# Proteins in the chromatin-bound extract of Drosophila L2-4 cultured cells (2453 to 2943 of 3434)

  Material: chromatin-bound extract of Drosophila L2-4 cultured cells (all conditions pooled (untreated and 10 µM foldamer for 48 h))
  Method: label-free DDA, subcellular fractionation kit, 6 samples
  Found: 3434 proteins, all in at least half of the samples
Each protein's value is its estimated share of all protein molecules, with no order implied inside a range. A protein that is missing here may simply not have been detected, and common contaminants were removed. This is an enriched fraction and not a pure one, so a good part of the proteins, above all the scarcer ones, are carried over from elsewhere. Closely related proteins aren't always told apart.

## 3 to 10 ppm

| gene | description |
| --- | --- |
| 152078_at | glutaryl-CoA dehydrogenase (ETF) |
| 38C.55 | Lysosomal Pro-X carboxypeptidase |
| 4E-T | Eukaryotic translation initiation factor 4E transporter |
| 4EHP | Eukaryotic translation initiation factor 4E homologous protein, isoform A |
| Acf1 | ATP-dependent chromatin assembly factor large subunit |
| Acox57D-p | Acyl-coenzyme A oxidase |
| Adgf-A | Adenosine deaminase |
| AgmNAT | Agmatine N-acetyltransferase |
| Ak3 | GTP:AMP phosphotransferase, mitochondrial |
| Alg2 | Alpha-1,3/1,6-mannosyltransferase ALG2 |
| alpha-Cat | Catenin alpha |
| Ankle2 | Ankyrin repeat and LEM domain-containing protein 2 homolog |
| anon-WO0172774.118 | LD21662p |
| AOX1 | Aldehyde oxidase 1 |
| aPKC | Atypical protein kinase C |
| Aralar | Electrogenic aspartate/glutamate antiporter Aralar, mitochondrial |
| Archease | Protein archease-like |
| Arfip | Arfaptin |
| Argk2 | Arginine kinase |
| Arglu1 | Arginine and glutamate-rich protein 1 |
| Art7 | Protein arginine N-methyltransferase 7 |
| asrij | OCIA domain-containing protein 1 |
| Asun | Protein asunder |
| Atg17 | Autophagy-related 17, isoform B |
| Atg18a | WD repeat domain phosphoinositide-interacting protein 2 |
| Atg3 | Autophagy-related 3 |
| atms | RNA polymerase II-associated factor 1 homolog |
| Atu | Another transcription unit protein |
| BcDNA.GH02384 | Uncharacterized protein, isoform A |
| BcDNA.GH04978 | PRP4 pre-mRNA-processing factor 4 homolog |
| BcDNA:GH04637 | Phosphatidylinositol-3-phosphate phosphatase |
| BcDNA:RE11532 | RE11532p |
| BcDNA:RH09070 | RH09070p |
| Bet5 | Trafficking protein particle complex subunit |
| betaggt-II | Geranylgeranyl transferase type-2 subunit beta |
| betaTub85D | Tubulin beta-2 chain |
| betaTub97EF | Tubulin beta chain |
| Bmcp | Mitochondrial uncoupling protein Bmcp |
| Br140 | Bromodomain-containing protein homolog |
| Brd7-9 | Bromodomain containing 7/9 |
| Brf | B-related factor 1 |
| BRWD3 | BRWD3 |
| bsd | non-specific serine/threonine protein kinase |
| BubR1 | Bub1-related kinase |
| bug | Bunker gear |
| Bug22 | Cilia- and flagella-associated protein 20 |
| ca | Claret, isoform A |
| cactin | Splicing factor Cactin |
| CalpB | Calpain-B |
| Cap-D2 | Condensin complex subunit 1 |
| cbc | Protein CLP1 homolog |
| Cchl | Holocytochrome c-type synthase |
| Cdk7 | Cell division protein kinase 7 |
| cerv | E3 SUMO-protein ligase NSE2 |
| CG10220 | RH47216p |
| CG10336 | Protein TIPIN homolog |
| CG12056 | Neuferricin homolog |
| CG12167 | Uncharacterized protein, isoform B |
| CG12945-RB | Uncharacterized protein, isoform C |
| CG13886 | LD06737p1 |
| CG14043 | KIF-binding protein |
| CG15027 | Translation machinery-associated protein 16 homolog |
| CG15099 | Protein DOP1 homolog |
| CG1677-RA | Uncharacterized protein, isoform D |
| CG16940-RC | Dis3 like 3-5 exoribonuclease 2, isoform A |
| CG17683 | Probable cytosolic Fe-S cluster assembly factor CG17683 |
| CG2159 | GH16843p |
| CG3107 | Presequence protease, mitochondrial |
| CG31957 | Probable RNA-binding protein EIF1AD |
| CG33054-RB | ADP-ribose glycohydrolase OARD1 |
| CG3430 | Mini-chromosome maintenance complex-binding protein |
| CG3527 | Ribosomal RNA small subunit methyltransferase NEP1 |
| cg4266 | Insulator su(Hw) mRNA adaptor, isoform D |
| CG4564 | Uncharacterized protein, isoform D |
| CG5196-RA | Palmitoyltransferase |
| CG5316 | Aprataxin-like protein |
| CG5340 | LD12611p |
| CG5543 | Gastrulation defective protein 1 homolog |
| CG6073 | Protein HGH1 homolog |
| CG6263 | Phospholipid-transporting ATPase |
| CG6621 | Tetratricopeptide repeat protein 14 homolog |
| CG6729 | Nonsense-mediated mRNA decay factor SMG8 |
| CG7194 | Cyclic GMP-AMP synthase-like protein |
| CG7872 | DnaJ homolog subfamily C member 25 homolog |
| CG7956-RA | Spermathreecae, isoform G |
| CG8230 | Dymeclin |
| CG8611 | Probable ATP-dependent RNA helicase CG8611 |
| CG8858 | Proteasome-associated protein ECM29 homolog |
| cg9143 | RNA helicase |
| CG9153-RB | HECT and RLD domain containing E3 ubiquitin ligase 4, isoform A |
| CG9393 | Metaxin-1 homolog |
| CG9776 | Zinc finger matrin-type protein CG9776 |
| CG9947-RA | Cell cycle control protein 50A |
| Chd3 | Chromodomain-helicase-DNA-binding protein 3 |
| Chrac-14 | DNA polymerase epsilon subunit 3 |
| cin | Molybdenum cofactor synthesis protein cinnamon |
| cm | Carmine, isoform A |
| cmb | Combover, isoform D |
| cN-IIIB | 7-methylguanosine phosphate-specific 5'-nucleotidase |
| cno | Canoe, isoform C |
| Cog2 | Conserved oligomeric Golgi complex subunit 2 |
| Cpsf100 | Probable cleavage and polyadenylation specificity factor subunit 2 |
| CRAT | Carnitine O-Acetyl-Transferase, isoform E |
| Csat | CMP-sialic acid/UDP-galactose transporter |
| CstF-50 | Cleavage stimulation factor 50 kDa subunit |
| csw | Tyrosine-protein phosphatase corkscrew |
| CT34370 | LD29159p |
| CT35580 | LD10349p |
| Ctl2 | Choline transporter-like 2 |
| Ctr9 | Ctr9, isoform A |
| CycH | Cyclin-H |
| Cyp28c1 | Probable cytochrome P450 28c1 |
| Cyp6a17 | Probable cytochrome P450 6a17 |
| D12 | D12 |
| D19B | D19B |
| Dbp80 | DEAD-box helicase Dbp80 |
| DCTN4-p62 | Dynactin 4, p62 subunit |
| Dd | CTD nuclear envelope phosphatase 1 homolog |
| Ddrgk1 | DDRGK domain-containing protein 1 |
| Der-2 | Derlin |
| Det | Deterin |
| dgt6 | Augmin complex subunit dgt6 |
| Dhap-at | Dihydroxyacetone phosphate acyltransferase, isoform A |
| Dhfr | Dihydrofolate reductase |
| Dmac2 | Distal membrane arm assembly component 2 |
| DMAP1 | DNA methyltransferase 1-associated protein 1 |
| Dmel\CG10132 | GH25853p |
| Dmel\CG10333 | RNA helicase |
| Dmel\CG10898 | LD28119p |
| Dmel\CG10973 | LD28549p |
| Dmel\CG11123 | RH42110p |
| Dmel\CG11655 | RH04535p |
| Dmel\CG11788 | Sister chromatid cohesion protein DCC1 |
| Dmel\CG11807 | SD03973p |
| Dmel\CG12237 | LP01149p |
| Dmel\CG1227 | non-specific serine/threonine protein kinase |
| Dmel\CG13185 | Midasin |
| Dmel\CG13671 | GH24192p |
| Dmel\CG13907 | GH22266p |
| Dmel\CG14346 | AT26258p |
| Dmel\CG14434 | CG14434-PA |
| Dmel\CG14450 | RE67859p |
| Dmel\CG14695 | IP09589p |
| Dmel\CG14721 | Thiamine diphosphokinase |
| Dmel\CG15160 | FI24106p1 |
| Dmel\CG15445 | LD38858p |
| Dmel\CG15514 | Uncharacterized protein, isoform B |
| Dmel\CG15561 | G-patch domain-containing protein |
| Dmel\CG15611 | RE34668p |
| Dmel\CG1582 | Putative ATP-dependent RNA helicase DHX57 |
| Dmel\CG15879 | AB hydrolase-1 domain-containing protein |
| Dmel\CG16721 | LD23868p |
| Dmel\CG16812 | LD36945p |
| Dmel\CG17219 | Histidine protein methyltransferase 1 homolog |
| Dmel\CG17597 | propanoyl-CoA C-acyltransferase |
| Dmel\CG1764 | Dimethylargininase |
| Dmel\CG17652 | rRNA-processing protein UTP23 homolog |
| Dmel\CG17712 | BcDNA.GH03377 |
| Dmel\CG18547 | IP11040p |
| Dmel\CG18789 | C3H1-type domain-containing protein |
| Dmel\CG2100 | GM13341p |
| Dmel\CG2765 | MIP21584p |
| Dmel\CG2921 | Sugar phosphate phosphatase |
| Dmel\CG2924 | LD28546p |
| Dmel\CG2972 | RNA-binding protein NOB1 |
| Dmel\CG31436 | IP12392p |
| Dmel\CG3652 | Protein YIPF |
| Dmel\CG3803 | RE54691p |
| Dmel\CG3907 | GH07226p |
| Dmel\CG41099 | Uncharacterized protein, isoform B |
| Dmel\CG4291 | FI17537p1 |
| Dmel\CG4592 | Enoyl-CoA delta isomerase 1, mitochondrial |
| Dmel\CG5126 | LD42035p |
| Dmel\CG5567 | FI11325p |
| Dmel\CG6686 | RE11167p |
| Dmel\CG6833 | RNA exonuclease 4 |
| Dmel\CG6984 | Enoyl-CoA hydratase domain-containing protein 3, mitochondrial |
| Dmel\CG7071 | RE40914p |
| Dmel\CG7130 | GEO11142p1 |
| Dmel\CG7728 | LD38375p |
| Dmel\CG8064 | GH01043p |
| Dmel\CG8300 | LP10445p |
| Dmel\CG8379 | LD21733p |
| Dmel\CG8435 | Splicing factor YJU2 |
| Dmel\CG8531 | LD27406p |
| Dmel\CG8607 | Uncharacterized protein |
| Dmel\CG8613 | RE10908p |
| Dmel\CG9399 | Mitochondrial pyruvate carrier |
| Dmel\CG9578 | TIP41-like protein |
| Dmel\CG9581 | GH19483p |
| Dmel\CG9636 | Uncharacterized protein, isoform D |
| Dmel\CG9667 | Uncharacterized protein, isoform B |
| Dmel\CG9945 | DDB1- and CUL4-associated factor 11 homolog |
| dnk | Deoxynucleoside kinase |
| dnt | Tyrosine-protein kinase Dnt |
| Doa | Serine/threonine-protein kinase Doa |
| dom | Helicase domino |
| Drice | Caspase drICE |
| e(y)3 | Supporter of activation of yellow protein |
| ecd | Protein ecdysoneless |
| Efa6 | PH and SEC7 domain-containing protein |
| EG:100G10.1 | EG:100G10.1 protein |
| EG:22E5.7 | GH10944p |
| EG:BACR19J1.2 | EG:BACR19J1.2 protein |
| EG:BACR7A4.17 | GPN-loop GTPase |
| eIF2B-alpha | eIF-2B GDP-GTP exchange factor subunit alpha |
| Eip63E | Ecdysone-induced protein 63E, isoform H |
| elm | Ethanol sensitive with low memory, isoform A |
| Elp3 | Elongator complex protein 3 |
| Elys | Protein ELYS homolog |
| EndoG | Endonuclease |
| Ero1L | Ero1-like protein |
| Exo84 | Exocyst complex component 8 |
| faf | Probable ubiquitin carboxyl-terminal hydrolase FAF |
| fat-spondin | F-spondin |
| Fdx1 | Adrenodoxin-like protein 1, mitochondrial |
| feo | Fascetto |
| Fgop2 | FGFR1 oncogene partner 2 homolog |
| fh | Frataxin homolog, mitochondrial |
| Fibp | Fibp, isoform J |
| galectin | Galectin |
| Gart | Trifunctional purine biosynthetic protein adenosine-3 |
| gas | carboxylesterase |
| Gas41 | YEATS domain-containing protein 4 |
| gbb | Protein 60A |
| gek | Serine/threonine-protein kinase Genghis Khan |
| geminin | Geminin |
| gfzf | GST-containing FLYWCH zinc-finger protein |
| Gle1 | mRNA export factor Gle1 |
| GluRS-m | Glutamyl-tRNA synthetase |
| Gmer | Probable GDP-L-fucose synthase |
| Gorab | RAB6-interacting golgin |
| Gos28 | Golgi SNAP receptor complex member 1 |
| Grip84 | Gamma-tubulin complex component 2 homolog |
| grp | Serine/threonine-protein kinase grp |
| GstD9 | Glutathione S transferase D9, isoform A |
| gw | Protein Gawky |
| Gyk | Glycerol kinase |
| HDAC4 | Histone deacetylase |
| Hen1 | Small RNA 2'-O-methyltransferase |
| Hexo1 | Beta-N-acetylhexosaminidase |
| Hmg-2 | High mobility group protein 2 |
| Hmgcl | Hydroxymethylglutaryl-CoA lyase |
| hng1 | CG9437 protein |
| Ho | Heme oxygenase |
| hook | Protein hook |
| Hsf | Heat shock factor protein |
| HSP20 | NudC domain-containing protein 1 |
| Hsp70Aa/Hsp70Ab/Hsp70Bbb/… | Major heat shock 70 kDa protein Aa |
| htk | Hat-trick, isoform D |
| Hyccin | GH21176p |
| hyx | Hyrax |
| hzg | Phosphatase Herzog |
| ima | LD36653p |
| Irc | GH11385p |
| jigr1 | Jing interacting gene regulatory 1, isoform A |
| jim | Jim, isoform I |
| Kap-alpha1 | Importin subunit alpha |
| Kcmf1 | E3 ubiquitin-protein ligase Kcmf1 |
| KdelR | ER lumen protein-retaining receptor |
| kug | Fat-like cadherin-related tumor suppressor homolog |
| l(1)G0196 | Inositol hexakisphosphate and diphosphoinositol-pentakisphosphate kinase |
| l(2)37Bb | FAD-dependent oxidoreductase domain-containing protein 1 homolog |
| LanB2 | Laminin subunit gamma-1 |
| Larp7 | La ribonucleoprotein domain family member 7 |
| lig3 | DNA ligase |
| lincRNA.1023 | FI02109p |
| loco | Regulator of G-protein signaling loco |
| Lst8 | Protein LST8 homolog |
| Ltn1 | E3 ubiquitin-protein ligase listerin |
| Madm | Nuclear receptor-binding protein homolog |
| mahj | Protein mahjong |
| mask | Ankyrin repeat and KH domain-containing protein mask |
| mats | MOB kinase activator-like 1 |
| MBD-R2 | Protein MBD-R2 |
| MED17 | Mediator of RNA polymerase II transcription subunit 17 |
| MED19 | Mediator of RNA polymerase II transcription subunit 19 |
| MED20 | Mediator of RNA polymerase II transcription subunit 20 |
| MED27 | Mediator of RNA polymerase II transcription subunit 27 |
| meigo | Solute carrier family 35 member B1 homolog |
| Meltrin | Meltrin, isoform D |
| MESK2 | Misexpression suppressor of KSR 2, isoform K |
| MetRS-m | Methionine--tRNA ligase, mitochondrial |
| mIF2 | FI21480p1 |
| mmy | Mummy, isoform B |
| mnb | Serine/threonine-protein kinase minibrain |
| mnd | LD25378p |
| Mocs3 | Adenylyltransferase and sulfurtransferase MOCS3 |
| mof | Histone acetyltransferase MOF |
| mon2 | Protein MON2 homolog |
| mRpL11 | Large ribosomal subunit protein uL11m |
| mRpL16 | 39S ribosomal protein L16, mitochondrial |
| mRpL28 | Large ribosomal subunit protein bL28m |
| mRpL35 | Large ribosomal subunit protein bL35m |
| mRpL49 | Large ribosomal subunit protein mL49 |
| mRpL54 | Large ribosomal subunit protein mL54 |
| mRpL9 | Large ribosomal subunit protein bL9m |
| mRpS23 | Mitochondrial ribosomal protein S23 |
| mRpS25 | Small ribosomal subunit protein mS25 |
| mRpS30 | GH05406p |
| mRpS35 | LD06441p |
| mRpS5 | Mitochondrial ribosomal protein S5, isoform A |
| Msh6 | Probable DNA mismatch repair protein Msh6 |
| Msp300 | Muscle-specific protein 300 kDa, isoform G |
| MTA1-like | Metastasis associated 1-like, isoform B |
| mTTF | Transcription termination factor, mitochondrial |
| mtTFB2 | Dimethyladenosine transferase 2, mitochondrial |
| mxc | Multi sex combs, isoform A |
| mxt | Eukaryotic translation initiation factor 4E-binding protein Mextli |
| Nab2 | Zinc finger CCCH domain-containing protein 14 |
| Naus | CTTNBP2 N-terminal-like protein |
| Nazo | Protein Nazo |
| ncm | Pre-mRNA-splicing factor CWC22 homolog |
| Nct | Nicastrin |
| ND-13A | NADH dehydrogenase [ubiquinone] iron-sulfur protein 6, mitochondrial |
| ND-24 | NADH dehydrogenase (Ubiquinone) 24 kDa subunit, isoform A |
| ND-ASHI | NADH dehydrogenase [ubiquinone] 1 beta subcomplex subunit 8, mitochondrial |
| Nemp | Nuclear envelope integral membrane protein |
| Nipped-B | Nipped-B protein |
| Nmnat | Nicotinamide-nucleotide adenylyltransferase |
| Noc3 | Nucleolar complex protein 3 |
| Ntmt | Alpha N-terminal protein methyltransferase 1 |
| NtR | NtR, isoform B |
| Nubp1 | Cytosolic Fe-S cluster assembly factor Nubp1 homolog |
| Oga | O-GlcNAcase |
| Orc4 | Origin recognition complex subunit 4 |
| Ostm1 | GH26007p |
| OXA1L | BcDNA.GH02220 |
| p38a | Mitogen-activated protein kinase p38a |
| Paf-AHalpha | Platelet-activating factor acetylhydrolase IB subunit beta homolog |
| Parg | Poly(ADP-ribose) glycohydrolase |
| Patronin | Patronin |
| pbl | MIP14634p |
| PCID2 | PCI domain-containing protein 2 homolog |
| Pcif1 | FI17508p1 |
| pcm | 5-3 exoribonuclease 1 |
| Pex3 | Peroxisomal assembly protein PEX3 |
| Pfk | ATP-dependent 6-phosphofructokinase |
| Pgant6 | N-acetylgalactosaminyltransferase 6 |
| PGS1 | CDP-diacylglycerol--glycerol-3-phosphate 3-phosphatidyltransferase |
| Phf7 | LD43541p |
| Pitslre | Serine/threonine-protein kinase PITSLRE |
| PlexA | Plexin A, isoform A |
| Plod | Procollagen-lysine,2-oxoglutarate 5-dioxygenase |
| Plp | Pericentrin-like protein, isoform O |
| pnr | GATA-binding factor A |
| PNUTS | Phosphatase 1 nuclear targeting subunit, isoform D |
| poe | Protein purity of essence |
| PolE2 | DNA polymerase epsilon subunit 2 |
| Polr3C | DNA-directed RNA polymerase III subunit RPC3 |
| Ppat-Dpck | Bifunctional phosphopantetheine adenylyltransferase - Dephospho-CoA kinase |
| Ppcs | Phosphopantothenoylcysteine synthetase, isoform A |
| Ppox | Protoporphyrinogen oxidase |
| Psn | Presenilin homolog |
| Ptpa | Serine/threonine-protein phosphatase 2A activator |
| puf | Ubiquitin carboxyl-terminal hydrolase puf |
| qm | Quemao, isoform C |
| Rab3-GAP | Rab3 GTPase-activating protein non-catalytic subunit |
| Rab3GAP1 | Rab3 GTPase-activating protein catalytic subunit |
| RabGGTa | Geranylgeranyl transferase type-2 subunit alpha |
| RabX6 | RE70650p |
| Rai1 | Decapping and exoribonuclease protein Rai1 |
| Rassf | LD40758p |
| rb | AP-3 complex subunit beta |
| Rbcn-3A | Rabconnectin-3A |
| Rbcn-3B | Rabconnectin-3B, isoform A |
| Rbpn-5 | LD23155p |
| Rcd5 | GH01794p |
| rdgBbeta | Cytoplasmic phosphatidylinositol transfer protein 1 |
| Rep | Rab proteins geranylgeranyltransferase component A |
| RhoGAP68F | Rho GTPase-activating protein 68F |
| RIOK1 | Serine/threonine-protein kinase RIO1 |
| Rok | Non-specific serine/threonine protein kinase |
| RtGEF | Rho-type guanine nucleotide exchange factor, isoform A |
| SA1 | LD34181p |
| SamDC | S-adenosylmethionine decarboxylase proenzyme |
| Sap130 | Sin3A-associated protein 130, isoform F |
| scrib | Protein lap4 |
| Sec5 | Exocyst complex component 2 |
| sgll | Pyridoxal 5-phosphate synthase |
| sl | 1-phosphatidylinositol 4,5-bisphosphate phosphodiesterase gamma |
| Smg5 | LD36341p |
| Sms | RE15265p |
| Snap24 | Synaptosomal-associated protein |
| sno | Protein strawberry notch |
| Sodh-2 | Polyol dehydrogenase |
| Sou | GH10162p |
| Spn | Spinophilin, isoform F |
| Src64B | Tyrosine-protein kinase Src64B |
| Srrm234 | Serine-arginine repetitive matrix 2/3/4, isoform A |
| Sry-delta | Serendipity locus protein delta |
| Stam | Jak pathway signal transduction adaptor molecule |
| Su(fu) | Suppressor of fused homolog |
| su(Hw) | Zinc finger protein su(Hw) |
| Su(var)2-HP2 | Su(Var)2-HP2, isoform A |
| Sur-8 | Leucine-rich repeat protein soc-2 homolog |
| Swim | RE01730p |
| sxc | Protein O-GlcNAc transferase |
| Syx16 | Syntaxin 16 |
| Syx8 | Syntaxin 8 |
| TAF1B | TATA box-binding protein-associated factor RNA polymerase I subunit B |
| Taf4 | Transcription initiation factor TFIID subunit 4 |
| tapas | MIP19735p |
| Tbc1d22 | LD44506p |
| TBCD | Tubulin-specific chaperone D |
| Tdp1 | Tyrosyl-DNA phosphodiesterase 1 |
| Tdrd3 | Tudor domain-containing protein 3 |
| Tes | Testin |
| Tfb1 | General transcription factor IIH subunit 1 |
| Tgt | Queuine tRNA-ribosyltransferase catalytic subunit |
| Thg | Probable tRNA(His) guanylyltransferase |
| tho2 | THO complex subunit 2 |
| thoc7 | THO complex protein 7 |
| timeout | Timeout |
| Tm2 | Tropomyosin-2 |
| TM9SF3 | Transmembrane 9 superfamily member |
| TM9SF4 | Transmembrane 9 superfamily member |
| Tmf | FI19713p1 |
| Top3beta | DNA topoisomerase 3-beta |
| trio | Trio, isoform A |
| Trm1 | tRNA (guanine(26)-N(2))-dimethyltransferase |
| Tsp96F | Tetraspanin |
| tyf | Twenty-four, isoform B |
| Uba3 | Nedd8-activating enzyme E1 catalytic subunit |
| Ube4B | Ubiquitin conjugation factor E4 B |
| Ugt36A1 | IP04436p |
| UKL | Peptidyl-prolyl cis-trans isomerase |
| Ulp1 | GH15225p |
| Unc-115b | Uncoordinated 115b, isoform B |
| unmet | Carnosine N-methyltransferase unmet |
| Upf3 | FI21285p1 |
| Use1 | Vesicle transport protein USE1 |
| ush | Zinc finger protein ush |
| uzip | Protein unzipped |
| velo | LD44235p |
| Vps13 | Intermembrane lipid transfer protein Vps13 |
| WDR79 | Telomerase Cajal body protein 1 homolog |
| xmas | Protein xmas |
| XRCC1 | FI04011p |
| yellow-f | L-dopachrome tautomerase yellow-f |
| Ythdf | YTH domain-containing family protein |

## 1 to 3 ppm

| gene name | name |
| --- | --- |
| 0670/06 | LD24362p |
| Asap | ArfGAP with SH3 domain, ANK repeat and PH domain-containing protein |
| Atg9 | Autophagy-related protein 9 |
| Baldspot | Very long chain fatty acid elongase 6 |
| BcDNA:AT30027 | FI08349p |
| Bhmt | Betaine-homocysteine S-methyltransferase |
| bon | Bonus, isoform D |
| CG10341 | H/ACA ribonucleoprotein complex non-core subunit NAF1 |
| CG2691 | RRP12-like protein |
| CG4410 | Coenzyme Q8 |
| cnn | Centrosomin |
| colt | Congested-like trachea protein |
| Cpes | Ceramide phosphoethanolamine synthase |
| Cwc25 | Cwc25 |
| Dmel\CG10907 | Spliceosome-associated protein CWC27 homolog |
| Dmel\CG13795 | FI17140p1 |
| Dmel\CG30069 | SAXO downstream of blistered |
| Dmel\CG5292 | RE41712p |
| Dmel\CG9175 | FI09914p |
| enc | Protein encore |
| EndoB | Endophilin B, isoform C |
| Exo70 | Exocyst complex component 7 |
| Fas1 | Fasciclin-1 |
| kz | Probable ATP-dependent RNA helicase kurz |
| l(2)37Cb | RNA helicase |
| LanB1 | Laminin subunit beta-1 |
| ldbr | Lariat debranching enzyme |
| Mau2 | MAU2 chromatid cohesion factor homolog |
| MED14 | Mediator of RNA polymerase II transcription subunit 14 |
| MESR3 | Misexpression suppressor of ras 3 |
| mRpL22 | Large ribosomal subunit protein uL22m |
| mRpL50 | 39S ribosomal protein L50, mitochondrial |
| Mvd | Diphosphomevalonate decarboxylase |
| Ocrl | Phosphoinositide 5-phosphatase |
| p115 | General vesicular transport factor p115 |
| pds5 | Precocious dissociation of sisters 5, isoform A |
| PheRS-m | Probable phenylalanine--tRNA ligase, mitochondrial |
| Pi4KIIalpha | Phosphatidylinositol 4-kinase type 2 |
| RagA-B | GH04846p |
| Rbsn-5 | LD29542p |
| RhoGAP15B | Rho GTPase activating protein at 15B, isoform B |
| Rlb1 | Rlb1 |
| rogdi | Protein rogdi |
| Sec10 | Exocyst complex component 5 |
| Sec15 | Exocyst complex component 6 |
| sli | Protein slit |
| Taf1 | Transcription initiation factor TFIID subunit 1 |
| Trm7-32 | tRNA (cytidine(32)-2'-O)-methyltransferase |
| vih | Ubiquitin-conjugating enzyme E2 C |
| Xpd | General transcription and DNA repair factor IIH helicase subunit XPD |